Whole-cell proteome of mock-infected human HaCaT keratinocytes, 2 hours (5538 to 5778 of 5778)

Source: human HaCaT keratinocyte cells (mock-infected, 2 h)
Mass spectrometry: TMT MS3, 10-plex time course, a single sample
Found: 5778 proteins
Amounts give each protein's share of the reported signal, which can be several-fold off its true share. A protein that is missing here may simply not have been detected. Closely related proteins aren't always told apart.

Symbol,Abundance (ppm)
TELO2,7.7
STON2,7.7
TADA2A,7.7
THSD4,7.6
MINPP1,7.6
ZCCHC9,7.6
NADSYN1,7.6
UROD,7.5
CHST3,7.5
RNF34,7.5
FBXO3,7.5
BORCS5,7.4
CABIN1,7.4
GCSH,7.4
MARF1,7.4
PPP2CA,7.4
ACD,7.4
ELMO3,7.4
AVEN,7.3
TMEM186,7.3
ATN1,7.2
CLNS1A,7.2
TGS1,7.2
ATP9A,7.1
RAB11FIP4,7.1
NAA40,7.1
ULBP3,7.1
RANBP10,7.1
OSBPL10,7
FAM83F,7
BORCS7,7
KMT2E,7
ERGIC2,7
MRPS14,6.9
LRCH4,6.9
CHST11,6.9
VDR,6.9
AFG1L,6.9
UBE2J1,6.8
CAV2,6.8
COMP,6.8
TJAP1,6.8
SLC39A10,6.8
ACADS,6.8
C19orf47,6.8
SPA17,6.8
ATXN3,6.8
PLD2,6.8
KIAA0319L,6.7
VEZT,6.7
C4B,6.7
MT-CO2,6.7
TDRKH,6.7
PDE4D,6.6
TFPI2,6.6
ZFYVE1,6.6
NEK4,6.6
WDCP,6.5
TRIM14,6.5
AIF1L,6.5
PRICKLE1,6.5
TRAPPC10,6.5
ZBTB14,6.5
NEB,6.4
NEMP1,6.4
SNX7,6.4
IBTK,6.4
PNKD,6.4
ZNF532,6.4
RBM33,6.3
SLFN13,6.3
SCLT1,6.3
INTS12,6.3
PPP4C,6.3
ATP13A2,6.3
PSEN1,6.2
NDE1,6.2
IFT122,6.2
TRDMT1,6.2
SLC33A1,6.2
AP5Z1,6.2
KXD1,6.2
PLCD1,6.2
PRR12,6.2
IFT43,6.1
SCAI,6
DOP1B,6
SBF2,6
DDHD2,6
PTGS2,6
UNC119B,6
FOXO3,6
CAMKK1,5.9
TEPSIN,5.9
CDK2AP2,5.9
MB21D2,5.9
WDFY3,5.8
SHPK,5.8
MTMR3,5.8
WHAMM,5.8
CD320,5.7
FBXW9,5.7
WDR35,5.7
L1CAM,5.7
PHYH,5.7
PEX6,5.7
CCDC82,5.6
ARVCF,5.6
TBCCD1,5.6
CBX1,5.5
GTF3C2,5.4
SEC24B,5.4
PPP1R14B,5.3
ADAM17,5.3
SLC7A6OS,5.3
WDR59,5.3
SH2D3A,5.3
GPX1,5.2
MECOM,5.2
GPR89A,5.2
NMT2,5.1
TSSC4,5.1
USP19,5.1
MCM8,5.1
ELP4,5.1
CCDC14,5
RIN2,5
GPBP1,5
UBE3B,5
NFATC3,4.9
GLRX,4.9
ANKRD40,4.9
SLC25A30,4.8
GSTM3,4.8
ESPL1,4.7
FBLL1,4.7
ZFHX3,4.7
JAG1,4.7
SLC35F6,4.7
ZFYVE26,4.7
CEP41,4.7
ZNF814,4.6
GATA2,4.6
CEPT1,4.6
CCPG1,4.6
ANKRD49,4.5
ADGRA3,4.4
RUFY3,4.4
ZNF484,4.4
MMS22L,4.4
GAB2,4.3
TBC1D22B,4.3
RNF25,4.3
ANKRD10,4.3
LENG8,4.3
EPC1,4.3
FBXW5,4.2
CASP8AP2,4.2
HLA-B,4.1
NSD1,4.1
MLLT10,4
ANGPTL3,4
GID8,3.9
FAM111A,3.9
RWDD1,3.7
FRS2,3.7
ATP13A3,3.7
ANKRD50,3.7
OSBPL7,3.7
RNF138,3.7
ELF3,3.7
CYBA,3.7
ZFP36L2,3.6
HCAR2,3.6
H2AC18,3.6
LMO4,3.6
RNF2,3.6
ARHGEF17,3.6
RIN3,3.5
TAF1B,3.5
AP5S1,3.5
HMGCR,3.5
SP2,3.5
USP54,3.5
ZNHIT2,3.5
FHIP2B,3.3
PIAS2,3.3
ZBED1,3.3
COX7A2,3.3
TRABD,3.3
TICAM1,3.3
ACAD11,3.3
TNRC18,3.2
MTFR2,3.2
ZNF581,3.1
GRB7,3.1
LAMTOR3,3.1
PPP1R11,3.1
SPRTN,3.1
CIAO2B,3.1
SNX11,3
UNC13B,3
LIN9,3
TAMM41,3
ATAD2B,2.9
HGH1,2.9
SUV39H2,2.9
GSE1,2.8
RAB5A,2.8
BMAL1,2.8
SPATA20,2.7
SPOP,2.7
ZNF12,2.7
MCRIP2,2.7
RTN4,2.7
DCAF12,2.5
SLC16A7,2.4
FNTA,2.4
LAMB2,2.3
ERCC6L2,2.3
SSBP3,2.3
ARHGAP10,2.2
PPTC7,2.2
FAM210B,2.2
ADCY9,2.2
TRAF6,2.1
ARL2,2.1
MAP2K5,2.1
SPPL2A,2.1
FAM120B,2.1
TLE1,2
PARS2,1.9
EPHB4,1.9
XK,1.8
AHDC1,1.8
STX12,1.8
PKNOX1,1.8
ACTR8,1.6
FHL1,1.5
MICALL2,1.5
NEK1,1.4